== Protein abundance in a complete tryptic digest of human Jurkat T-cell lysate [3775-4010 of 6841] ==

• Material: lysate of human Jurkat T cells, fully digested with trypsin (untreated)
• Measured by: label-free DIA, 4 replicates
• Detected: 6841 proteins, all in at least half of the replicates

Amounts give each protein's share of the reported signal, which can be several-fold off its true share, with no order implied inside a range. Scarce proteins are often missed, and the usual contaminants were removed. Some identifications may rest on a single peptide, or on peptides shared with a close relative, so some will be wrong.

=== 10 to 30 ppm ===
symbol	protein
AACS	Acetoacetyl-CoA synthetase
ABLIM1	Actin-binding LIM protein 1
AIDA	Axin interactor, dorsalization-associated protein
AKR1C3	Aldo-keto reductase family 1 member C3
ALCAM	CD166 antigen
ALG1	Chitobiosyldiphosphodolichol beta-mannosyltransferase
ANKRD54	Ankyrin repeat domain-containing protein 54
ANLN	Anillin
AP3S1	AP-3 complex subunit sigma-1
ARHGAP15	Rho GTPase-activating protein 15
ARHGAP30	Rho GTPase-activating protein 30
ARHGAP35	Rho GTPase-activating protein 35
ARHGAP4	Rho GTPase-activating protein 4
ARHGAP9	Rho GTPase-activating protein 9
ARHGEF16	Rho guanine nucleotide exchange factor 16
ARID4B	AT-rich interactive domain-containing protein 4B
ARSA	Arylsulfatase A
ATP2A3	Sarcoplasmic/endoplasmic reticulum calcium ATPase 3
ATP5IF1	ATPase inhibitor, mitochondrial
AUH	Methylglutaconyl-CoA hydratase, mitochondrial
BAZ1A	Bromodomain adjacent to zinc finger domain protein 1A
BCL11B	B-cell lymphoma/leukemia 11B
BCL2	Apoptosis regulator Bcl-2
BCL2L13	Bcl-2-like protein 13
BICD2	Protein bicaudal D homolog 2
BIRC6	Dual E2 ubiquitin-conjugating enzyme/E3 ubiquitin-protein ligase BIRC6
BLOC1S6	Biogenesis of lysosome-related organelles complex 1 subunit 6
BRIP1	Fanconi anemia group J protein
C8orf82	UPF0598 protein C8orf82
CALCOCO2	Calcium-binding and coiled-coil domain-containing protein 2
CCDC12	Coiled-coil domain-containing protein 12
CCNT1	Cyclin-T1
CD1A	T-cell surface glycoprotein CD1a
CD1C	T-cell surface glycoprotein CD1c
CDAN1	Codanin-1
CDK8/CDK19	Cyclin-dependent kinase 8
CDKN2C	Cyclin-dependent kinase 4 inhibitor C
CENPH	Centromere protein H
CEP44	Centrosomal protein of 44 kDa
CFAP36	Cilia- and flagella-associated protein 36
CHAF1A	Chromatin assembly factor 1 subunit A
CINP	Cyclin-dependent kinase 2-interacting protein
CISD3	CDGSH iron-sulfur domain-containing protein 3, mitochondrial
CMC2	COX assembly mitochondrial protein 2 homolog
COG4	Conserved oligomeric Golgi complex subunit 4
COG8	Conserved oligomeric Golgi complex subunit 8
COMMD7	COMM domain-containing protein 7
COX19	Cytochrome c oxidase assembly protein COX19
CRYBG1	Beta/gamma crystallin domain-containing protein 1
CSNK1E	Casein kinase I isoform epsilon
CYB5R4	Cytochrome b5 reductase 4
DCP1B	mRNA-decapping enzyme 1B
DDHD2	Triacylglycerol hydrolase DDHD2
DDX31	ATP-dependent DNA helicase DDX31
DDX51	ATP-dependent RNA helicase DDX51
DENND6A	Protein DENND6A
DHX35	Probable ATP-dependent RNA helicase DHX35
DIP2B	Disco-interacting protein 2 homolog B
DIS3L2	DIS3-like exonuclease 2
DLG3	Disks large homolog 3
DMAC2	Distal membrane-arm assembly complex protein 2
DNAJB6	DnaJ homolog subfamily B member 6
DPH1	2-(3-amino-3-carboxypropyl)histidine synthase subunit 1
DPP7	Dipeptidyl peptidase 2
EPN1	Epsin-1
FAHD1	Oxaloacetate tautomerase FAHD1, mitochondrial
FBXO3	F-box only protein 3
FCHO1	F-BAR domain only protein 1
FNBP1L	Formin-binding protein 1-like
GCDH	Glutaryl-CoA dehydrogenase, mitochondrial
GIMAP7	GTPase IMAP family member 7
GOLPH3L	Golgi phosphoprotein 3-like
GOLT1B	Vesicle transport protein GOT1B
GTF2H1	General transcription factor IIH subunit 1
GTF2H2C	General transcription factor IIH subunit 2-like protein
HAUS3	HAUS augmin-like complex subunit 3
HAUS8	HAUS augmin-like complex subunit 8
HDAC3	Histone deacetylase 3
HDHD3	Haloacid dehalogenase-like hydrolase domain-containing protein 3
HERC1	Probable E3 ubiquitin-protein ligase HERC1
HERC5	E3 ISG15--protein ligase HERC5
HS1BP3	HCLS1-binding protein 3
IFI30	Gamma-interferon-inducible lysosomal thiol reductase
IRAK4	Interleukin-1 receptor-associated kinase 4
IREB2	Iron-responsive element-binding protein 2
JAGN1	Protein jagunal homolog 1
KDM2A	Lysine-specific demethylase 2A
KIF4A	Chromosome-associated kinesin KIF4A
LARP4B	La-related protein 4B
LGALSL	Galectin-related protein
LGMN	Legumain
LIG4	DNA ligase 4
LIPA	Lysosomal acid lipase/cholesteryl ester hydrolase
LRCH1	Leucine-rich repeat and calponin homology domain-containing protein 1
MAGED4	Melanoma-associated antigen D4
MAGT1	Dolichyl-diphosphooligosaccharide--protein glycosyltransferase subunit MAGT1
MAN2B2	Epididymis-specific alpha-mannosidase
MAP2K7	Dual specificity mitogen-activated protein kinase kinase 7
MARCHF5	E3 ubiquitin-protein ligase MARCHF5
MARF1	Meiosis regulator and mRNA stability factor 1
MAT1A	S-adenosylmethionine synthase isoform type-1
MBD2	Methyl-CpG-binding domain protein 2
MCCC2	Methylcrotonoyl-CoA carboxylase beta chain, mitochondrial
MED10	Mediator of RNA polymerase II transcription subunit 10
MEN1	Menin
METTL13	eEF1A lysine and N-terminal methyltransferase
MMAB	Corrinoid adenosyltransferase MMAB
MND1	Meiotic nuclear division protein 1 homolog
MORF4L2	Mortality factor 4-like protein 2
MRPL38	Large ribosomal subunit protein mL38
MRPL39	Large ribosomal subunit protein mL39
MRPL45	Large ribosomal subunit protein mL45
MRPL49	Large ribosomal subunit protein mL49
MTM1	Myotubularin
MTMR12	Myotubularin-related protein 12
MTMR14	Phosphatidylinositol-3,5-bisphosphate 3-phosphatase MTMR14
NAP1L5	Nucleosome assembly protein 1-like 5
NAPRT	Nicotinate phosphoribosyltransferase
NDE1	Nuclear distribution protein nudE homolog 1
NDRG2	Protein NDRG2
NDUFAF3	NADH dehydrogenase [ubiquinone] 1 alpha subcomplex assembly factor 3
NDUFB5	NADH dehydrogenase [ubiquinone] 1 beta subcomplex subunit 5, mitochondrial
NDUFB8	NADH dehydrogenase [ubiquinone] 1 beta subcomplex subunit 8, mitochondrial
NECAP1	Adaptin ear-binding coat-associated protein 1
NFKBIA	NF-kappa-B inhibitor alpha
NFYA	Nuclear transcription factor Y subunit alpha
NIBAN2	Protein Niban 2
NMD3	60S ribosomal export protein NMD3
NMT2	Glycylpeptide N-tetradecanoyltransferase 2
NOP53	Ribosome biogenesis protein NOP53
NR1I3	Nuclear receptor subfamily 1 group I member 3
NSMCE3	Non-structural maintenance of chromosomes element 3 homolog
NT5DC2	5'-nucleotidase domain-containing protein 2
NUCKS1	Nuclear ubiquitous casein and cyclin-dependent kinase substrate 1
NXF1	Nuclear RNA export factor 1
PACSIN3	Protein kinase C and casein kinase substrate in neurons protein 3
PARP12	Protein mono-ADP-ribosyltransferase PARP12
PCDH11X/PCDH11Y	Protocadherin-11 X-linked
PDCD2	Programmed cell death protein 2
PDP1	[Pyruvate dehydrogenase [acetyl-transferring]]-phosphatase 1, mitochondrial
PECAM1	Platelet endothelial cell adhesion molecule
PFKM	ATP-dependent 6-phosphofructokinase, muscle type
PHACTR4	Phosphatase and actin regulator 4
PHAF1	Phagosome assembly factor 1
PHKA1	Phosphorylase b kinase regulatory subunit alpha, skeletal muscle isoform
PHKA2	Phosphorylase b kinase regulatory subunit alpha, liver isoform
PI4KA	Phosphatidylinositol 4-kinase alpha
PIP4P1	Type 1 phosphatidylinositol 4,5-bisphosphate 4-phosphatase
PLCG2	1-phosphatidylinositol 4,5-bisphosphate phosphodiesterase gamma-2
POGZ	Pogo transposable element with ZNF domain
POLR1B	DNA-directed RNA polymerase I subunit RPA2
PPFIBP1	Liprin-beta-1
PPM1H	Protein phosphatase 1H
PRCC	Proline-rich protein PRCC
PTK2B	Protein-tyrosine kinase 2-beta
PTRH1	Peptidyl-tRNA hydrolase
PUM2	Pumilio homolog 2
PUS3	tRNA pseudouridine(38/39) synthase
PXN	Paxillin
RAB43	Ras-related protein Rab-43
RAD51	DNA repair protein RAD51 homolog 1
RANGRF	Ran guanine nucleotide release factor
RBCK1	RanBP-type and C3HC4-type zinc finger-containing protein 1
RBPJ	Recombining binding protein suppressor of hairless
RCL1	RNA 3'-terminal phosphate cyclase-like protein
RFX2	DNA-binding protein RFX2
RIGI	Antiviral innate immune response receptor RIG-I
RIOK3	Serine/threonine-protein kinase RIO3
RIPK1	Receptor-interacting serine/threonine-protein kinase 1
RNF138	E3 ubiquitin-protein ligase RNF138
RRP1	Ribosomal RNA processing protein 1 homolog A
SAMHD1	Deoxynucleoside triphosphate triphosphohydrolase SAMHD1
SAP130	Histone deacetylase complex subunit SAP130
SCAMP1	Secretory carrier-associated membrane protein 1
SCLY	Selenocysteine lyase
SEC14L2	SEC14-like protein 2
SELENOM	Selenoprotein M
SELENOO	Protein adenylyltransferase SelO, mitochondrial
SEMA4D	Semaphorin-4D
SEPSECS	O-phosphoseryl-tRNA(Sec) selenium transferase
SERPINH1	Serpin H1
SHOC2	Leucine-rich repeat protein SHOC-2
SKA2	Spindle and kinetochore-associated protein 2
SLAIN2	SLAIN motif-containing protein 2
SMC6	Structural maintenance of chromosomes protein 6
SNX4	Sorting nexin-4
STEEP1	STING ER exit protein
STX16	Syntaxin-16
SYNRG	Synergin gamma
SZRD1	SUZ RNA-binding domain-containing
TAF4	Transcription initiation factor TFIID subunit 4
TAL1	T-cell acute lymphocytic leukemia protein 1
TAPBP	Tapasin
TARS2	Threonine--tRNA ligase, mitochondrial
TBC1D2B	TBC1 domain family member 2B
TEX30	Testis-expressed protein 30
TGFBRAP1	Transforming growth factor-beta receptor-associated protein 1
TMCO1	Calcium load-activated calcium channel
TMED7	Transmembrane emp24 domain-containing protein 7
TMEM205	Transmembrane protein 205
TMEM258	Dolichyl-diphosphooligosaccharide--protein glycosyltransferase subunit TMEM258
TMX2	Thioredoxin-related transmembrane protein 2
TNIP1	TNFAIP3-interacting protein 1
TOMM7	Mitochondrial import receptor subunit TOM7 homolog
TOR1A	Torsin-1A
TRAF2	TNF receptor-associated factor 2
TRAPPC10	Trafficking protein particle complex subunit 10
TRBV12-4/TRBV12-3	T cell receptor beta variable 12-4
TSC2	Tuberin
TSPYL5	Testis-specific Y-encoded-like protein 5
TXNRD3	Thioredoxin reductase 3
UBE2E1	Ubiquitin-conjugating enzyme E2 E1
UBL7	Ubiquitin-like protein 7
UNK	RING finger protein unkempt homolog
UPRT	Uracil phosphoribosyltransferase homolog
UQCRH	Cytochrome b-c1 complex subunit 6, mitochondrial
UVRAG	UV radiation resistance-associated gene protein
UXT	Protein UXT
VAPB	Vesicle-associated membrane protein-associated protein B/C
VCL	Vinculin
VPS39	Vam6/Vps39-like protein
VPS8	Vacuolar protein sorting-associated protein 8 homolog
VWA8	von Willebrand factor A domain-containing protein 8
WAC	WW domain-containing adapter protein with coiled-coil
WDR41	WD repeat-containing protein 41
WDR55	WD repeat-containing protein 55
WDR7	WD repeat-containing protein 7
WDR91	WD repeat-containing protein 91
WDSUB1	WD repeat, SAM and U-box domain-containing protein 1
WRAP53	Telomerase Cajal body protein 1
XYLB	Xylulose kinase
ZC3H13	Zinc finger CCCH domain-containing protein 13
ZNF346	Zinc finger protein 346
ZNF706	Zinc finger protein 706
ZNHIT2	Zinc finger HIT domain-containing protein 2
ZWILCH	Protein zwilch homolog